**Streptomyces coelicolor lexA LexA repressor**

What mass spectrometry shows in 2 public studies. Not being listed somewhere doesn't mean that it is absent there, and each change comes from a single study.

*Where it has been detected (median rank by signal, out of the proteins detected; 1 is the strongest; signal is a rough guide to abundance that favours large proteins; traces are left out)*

cultured cells | no. 680 of 2000 (2 studies, 180 to 1200)

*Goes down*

strain 2H1A vs wild type [Streptomyces coelicolor colonies grown on SFM agar]: 1.6× (n=3)
strain 2H1I vs wild type [Streptomyces coelicolor colonies grown on SFM agar]: 17× (n=3)
strain 8H1B vs wild type [Streptomyces coelicolor colonies grown on SFM agar]: 1.8× (n=3)
strain 9H1A vs wild type [Streptomyces coelicolor colonies grown on SFM agar]: 21× (n=3)
strain 9H1B vs wild type [Streptomyces coelicolor colonies grown on SFM agar]: 1.8× (n=3)